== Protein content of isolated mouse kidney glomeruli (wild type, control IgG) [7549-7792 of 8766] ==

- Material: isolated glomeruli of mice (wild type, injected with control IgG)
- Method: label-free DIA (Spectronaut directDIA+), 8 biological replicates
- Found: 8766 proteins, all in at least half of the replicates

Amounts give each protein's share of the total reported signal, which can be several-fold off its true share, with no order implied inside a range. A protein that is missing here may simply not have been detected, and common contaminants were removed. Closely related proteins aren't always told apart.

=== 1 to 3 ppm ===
Cholesterol transporter ABCA5 (Abca5); Phospholipase ABHD3 (Abhd3); ADAMTS-like protein 1 (Adamtsl1); ADAMTS-like protein 4 (Adamtsl4); 5-aminolevulinate synthase, non-specific, mitochondrial (Alas1); Mitochondrial 10-formyltetrahydrofolate dehydrogenase (Aldh1l2); Anaphase-promoting complex subunit 11 (Anapc11); Ankyrin-2 (Ank2); Anthrax toxin receptor 1 (Antxr1); Amyloid-beta A4 precursor protein-binding family A member 1 (Apba1); Adenomatous polyposis coli protein (Apc); Rho GTPase-activating protein 44 (Arhgap44); ADP-ribosylation factor-like protein 6-interacting protein 4 (Arl6ip4); BAG family molecular chaperone regulator 4 (Bag4); Bcl-2-like protein 2 (Bcl2l2); Transcription factor TFIIIB component B'' homolog (Bdp1); BRD4-interacting chromatin-remodeling complex-associated protein (Bicra); Brother of CDO (Boc); Glycoprotein-N-acetylgalactosamine 3-beta-galactosyltransferase 1 (C1galt1); Guanine nucleotide exchange factor C9orf72 homolog (C9orf72); Cell adhesion molecule 1 (Cadm1); Calcium/calmodulin-dependent protein kinase kinase 1 (Camkk1); Cathelicidin antimicrobial peptide (Camp); Caspase-2 (Casp2).
Caspase-4 (Casp4); Carbonyl reductase [NADPH] 2 (Cbr2); Coiled-coil domain-containing protein 141 (Ccdc141); Coiled-coil domain-containing protein 174 (Ccdc174); Coiled-coil domain-containing protein 85C (Ccdc85c); Cerebral cavernous malformations 2 protein-like (Ccm2l); C-C chemokine receptor-like 2 (Ccrl2); Cyclin-dependent kinase 13 (Cdk13); Cell cycle exit and neuronal differentiation protein 1 (Cend1); Centromere protein C (Cenpc); Centrosomal protein of 104 kDa (Cep104); Chromodomain-helicase-DNA-binding protein 1-like (Chd1l); Chromodomain-helicase-DNA-binding protein 9 (Chd9); CDKN1A interacting zinc finger protein 1 (Ciz1); Calcium-activated chloride channel regulator 3A-1 (Clca3a1); Clusterin-associated protein 1 (Cluap1); CCR4-NOT transcription complex subunit 4 (Cnot4); Centlein (Cntln); Chondroitin sulfate N-acetylgalactosaminyltransferase 2 (Csgalnact2); Cytoplasmic tRNA 2-thiolation protein 1 (Ctu1); Cytochrome P450 2C39 (Cyp2c39); Cytochrome P450 2U1 (Cyp2u1); D-aspartate oxidase (Ddo); Discoidin domain-containing receptor 2 (Ddr2).
Putative pre-mRNA-splicing factor ATP-dependent RNA helicase DHX32 (Dhx32); Probable ATP-dependent RNA helicase DHX34 (Dhx34); Dynein axonemal assembly factor 9 (Dnaaf9); DnaJ homolog subfamily C member 14 (Dnajc14); Deoxyhypusine hydroxylase (Dohh); Dihydropyrimidine dehydrogenase [NADP(+)] (Dpyd); Dual specificity phosphatase 16 (Dusp16); Segment polarity protein dishevelled homolog DVL-3 (Dvl3); ETS-related transcription factor Elf-2 (Elf2); Very long chain fatty acid elongase 1 (Elovl1); Ectopic P granules protein 5 homolog (Epg5); GTPase Era, mitochondrial (Eral1); DNA excision repair protein ERCC-5 (Ercc5); EvC complex member EVC (Evc); Protein FAM110D (Fam110d); Protein FAM118B (Fam118b); Constitutive coactivator of peroxisome proliferator-activated receptor gamma (Fam120b); Protein FAM13C (Fam13c); Protein FAM219B (Fam219b); Family with sequence similarity 8, member A1 (Fam8a1); F-box only protein 2 (Fbxo2); F-box only protein 28 (Fbxo28); F-box/SPRY domain-containing protein 1 (Fbxo45); Bis(5'-adenosyl)-triphosphatase (Fhit).
FLYWCH-type zinc finger-containing protein 1 (Flywch1); FRAS1-related extracellular matrix protein 1 (Frem1); Polypeptide N-acetylgalactosaminyltransferase 3 (Galnt3); Growth arrest-specific protein 1 (Gas1); Glycine N-methyltransferase (Gnmt); Growth hormone-regulated TBC protein 1 (Grtp1); Guanylyl cyclase C (Gucy2c); Intracellular hyaluronan-binding protein 4 (Habp4); 2-hydroxyacyl-CoA lyase 1 (Hacl1); Heme-binding protein 2 (Hebp2); HIRA-interacting protein 3 (Hirip3); Transcription factor HIVEP2 (Hivep2); Hexokinase HKDC1 (Hkdc1); Helicase-like transcription factor (Hltf); Heat shock factor-binding protein 1 (Hsbp1); DNA-binding protein inhibitor ID-1 (Id1); Insulin-like growth factor 2 mRNA-binding protein 1 (Igf2bp1); Iron-responsive element-binding protein 2 (Ireb2); KICSTOR complex protein ITFG2 (Itfg2); Integrin beta-1-binding protein 1 (Itgb1bp1); KAT8 regulatory NSL complex subunit 1 (Kansl1); Kazal-type serine protease inhibitor domain-containing protein 1 (Kazald1); Voltage-gated potassium channel subunit beta-2 (Kcnab2); KH homology domain-containing protein 4 (Khdc4).
Kin of IRRE-like protein 2 (Kirrel2); Kelch domain-containing protein 2 (Klhdc2); Histone-lysine N-methyltransferase 2B (Kmt2b); Histone-lysine N-methyltransferase KMT5B (Kmt5b); Lethal(3)malignant brain tumor-like protein 3 (L3mbtl3); Laminin subunit beta-3 (Lamb3); Ragulator complex protein LAMTOR5 (Lamtor5); Protein lin-37 homolog (Lin37); Protein lin-7 homolog B (Lin7b); Lymphocyte-specific protein 1 (Lsp1); MAP kinase-activating death domain protein (Madd); Mitogen-activated protein kinase kinase kinase 1 (Map3k1); Mitogen-activated protein kinase 7 (Mapk7); Mediator of RNA polymerase II transcription subunit 21 (Med21); Mediator of RNA polymerase II transcription subunit 30 (Med30); Mediator of RNA polymerase II transcription subunit 7 (Med7); Multiple epidermal growth factor-like domains protein 6 (Megf6); Major facilitator superfamily domain-containing protein 3 (Mfsd3); [F-actin]-monooxygenase MICAL2 (Mical2); MIT domain-containing protein 1 (Mitd1); Protein AF-9 (Mllt3); Max-like protein X (Mlx); MOB kinase activator 1B (Mob1b); U3 small nucleolar ribonucleoprotein protein MPP10 (Mphosph10).
M-phase-specific PLK1-interacting protein (Mplkip); Large ribosomal subunit protein bL34m (Mrpl34); Large ribosomal subunit protein mL54 (Mrpl54); Small ribosomal subunit protein uS12m (Mrps12); Small ribosomal subunit protein mS40 (Mrps18b); Transcription termination factor 4, mitochondrial (Mterf4); Methionyl-tRNA formyltransferase, mitochondrial (Mtfmt); Mitochondrial ribosome associated GTPase 2 (Mtg2); Methylenetetrahydrofolate reductase (NADPH) (Mthfr); 5-taurinomethyluridine-[tRNA] synthase subunit MTO1, mitochondrial (Mto1); Unconventional myosin-XIX (Myo19); Unconventional myosin-Ig (Myo1g); Unconventional myosin-Ih (Myo1h); NEDD4-binding protein 3 (N4bp3); N-alpha-acetyltransferase 38, NatC auxiliary subunit (Naa38); NFATC2-interacting protein (Nfatc2ip); NHS-like protein 1 (Nhsl1); Nicolin-1 (Nicn1); Serine/threonine-protein kinase NLK (Nlk); U3 small nucleolar RNA-associated protein NOL7 (Nol7); Nucleolar protein 14 (Nop14); Neurogenic locus notch homolog protein 4 (Notch4); Nucleoplasmin-3 (Npm3); Oxysterols receptor LXR-beta (Nr1h2).
Histone-lysine N-methyltransferase, H3 lysine-36 specific (Nsd1); Olfactomedin-like protein 2B (Olfml2b); Oxysterol-binding protein-related protein 6 (Osbpl6); Polyadenylate-binding protein (Pabpc6); Programmed cell death protein 7 (Pdcd7); 3',5'-cyclic-AMP phosphodiesterase 4C (Pde4c); Myomegalin (Pde4dip); E3 ubiquitin-protein ligase pellino homolog 1 (Peli1); PHD finger protein 12 (Phf12); Pyridoxal phosphate phosphatase PHOSPHO2 (Phospho2); PHD and RING finger domain-containing protein 1 (Phrf1); Phosphatidylinositol N-acetylglucosaminyltransferase subunit Q (Pigq); Pleckstrin homology domain-containing family G member 2 (Plekhg2); DNA polymerase delta subunit 4 (Pold4); DNA-directed RNA polymerase III subunit RPC3 (Polr3c); Protection of telomeres protein 1 (Pot1); Phosphopantothenoylcysteine decarboxylase (Ppcdc); Protein phosphatase 1 regulatory subunit 16A (Ppp1r16a); Prickle planar cell polarity protein 3 (Prickle3); Serine/threonine-protein kinase D1 (Prkd1); Protein tyrosine phosphatase type IVA 3 (Ptp4a3); Tyrosine-protein phosphatase non-receptor type 3 (Ptpn3); Apoptosis-associated speck-like protein containing a CARD (Pycard); Uncharacterized protein C3orf38 homolog (Q3TTL0).
Uncharacterized protein KIAA0930 homolog (Q3UE31); RNA guanine-N7 methyltransferase activating subunit (Ramac); Ras-specific guanine nucleotide-releasing factor 2 (Rasgrf2); DNA-binding protein REPIN1 (Repin1); Ras and Rab interactor 1 (Rin1); RNA ligase 1 (Rlig1); E3 ubiquitin-protein ligase RNF135 (Rnf135); E3 ubiquitin-protein ligase RNF168 (Rnf168); RNA polymerase I-specific transcription initiation factor RRN3 (Rrn3); Ribosomal RNA processing protein 1 homolog B (Rrp1b); Reticulon-2 (Rtn2); Sodium channel and clathrin linker 1 (Sclt1); Sodium channel protein type 7 subunit alpha (Scn7a); Selenocysteine insertion sequence-binding protein 2 (Secisbp2); Histone-lysine N-methyltransferase SETDB2 (Setdb2); SAGA-associated factor 29 (Sgf29); SH3 domain and tetratricopeptide repeat-containing protein 2 (Sh3tc2); SH2 domain-containing adapter protein D (Shd); Protein shisa-3 homolog (Shisa3); NAD-dependent protein deacetylase sirtuin-3 (Sirt3); Ski oncogene (Ski); Na(+)/dicarboxylate cotransporter 3 (Slc13a3); Monocarboxylate transporter 10 (Slc16a10); SWI/SNF-related matrix-associated actin-dependent regulator of chromatin subfamily A containing DEAD/H box 1 (Smarcad1).
Spermatogenesis-associated protein 1 (Spata1); Spatacsin (Spg11); Splicing regulatory glutamine/lysine-rich protein 1 (Srek1); CMP-N-acetylneuraminate-beta-galactosamide-alpha-2,3-sialyltransferase 4 (St3gal4); Signal-transducing adaptor protein 2 (Stap2); StAR-related lipid transfer protein 9 (Stard9); Spermatid perinuclear RNA-binding protein (Strbp); Sushi, von Willebrand factor type A, EGF and pentraxin domain-containing protein 1 (Svep1); DNA repair protein SWI5 homolog (Swi5); Tudor domain-containing protein 5 (Tdrd5); Transcriptional enhancer factor TEF-1 (Tead1); Transcription elongation factor, mitochondrial (Tefm); Poly(A) RNA polymerase GLD2 (Tent2); Alpha-globin transcription factor CP2 (Tfcp2); Transcription factor E3 (Tfe3); tRNA (32-2'-O)-methyltransferase regulator THADA (Thada); Peroxynitrite isomerase THAP4 (Thap4); Transducin-like enhancer protein 2 (Tle2); Transmembrane protein 128 (Tmem128); Transmembrane protein 184B (Tmem184b); Transmembrane protein 231 (Tmem231); Transmembrane protein 62 (Tmem62); Transmembrane and immunoglobulin domain-containing protein 1 (Tmigd1); Tumor necrosis factor receptor superfamily member 1A (Tnfrsf1a).
Tumor necrosis factor receptor superfamily member 22 (Tnfrsf22); Tumor necrosis factor ligand superfamily member 10 (Tnfsf10); TNFAIP3-interacting protein 1 (Tnip1); Torsin-2A (Tor2a); Three-prime repair exonuclease 1 (Trex1); Probable tRNA (uracil-O(2)-)-methyltransferase (Trmt44); Tumor protein p53-inducible protein 11 (Trp53i11); TSC22 domain family protein 4 (Tsc22d4); E3 ubiquitin-protein ligase TTC3 (Ttc3); Peroxisomal leader peptide-processing protease (Tysnd1); tRNA wybutosine-synthesizing protein 3 homolog (Tyw3); Ubiquitin domain-containing protein 2 (Ubtd2); UBX domain-containing protein 8 (Ubxn8); UHRF1 (ICBP90) binding protein 1 (Uhrf1bp1); Protein unc-13 homolog D (Unc13d); Protein unc-93 homolog B1 (Unc93b1); Ubiquitin carboxyl-terminal hydrolase 34 (Usp34); U3 small nucleolar RNA-associated protein 14 homolog A (Utp14a); Vasorin (Vasn); Protein YIF1A (Yif1a); Zinc finger and BTB domain-containing protein 1 (Zbtb1); Zinc finger and BTB domain-containing protein 14 (Zbtb14); Zinc finger CCHC-type and RNA-binding motif-containing protein 1 (Zcrb1); AN1-type zinc finger protein 3 (Zfand3).
Regulator of sex-limitation 2 (Zfp429); Zinc finger protein 24 (Znf24); Zinc finger protein 467 (Znf467); Zinc finger protein 687 (Znf687).